RP2, Protein XRP2, Sus scrofa

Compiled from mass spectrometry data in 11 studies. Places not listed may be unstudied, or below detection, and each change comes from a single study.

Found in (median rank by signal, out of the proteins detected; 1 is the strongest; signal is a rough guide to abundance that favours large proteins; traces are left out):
- sperm  no. 740 of 1800 (1 study)
- lung  no. 1700 of 6100 (1 study)
- sperm  no. 1000 of 1700 (1 study)
- pancreatic ductal organoids  no. 3400 of 8300 (1 study)
- endometrium  no. 2700 of 5100 (1 study)
- anterior pituitary cells  no. 3200 of 6400 (1 study)
- caudate nucleus  no. 3000 of 5100 (1 study)
- pancreas  no. 4000 of 6900 (1 study)
- longissimus dorsi muscle  no. 3500 of 5100 (1 study)
- left atrium  no. 3600 of 5200 (1 study)
- pituitary gland  no. 4100 of 6400 (1 study)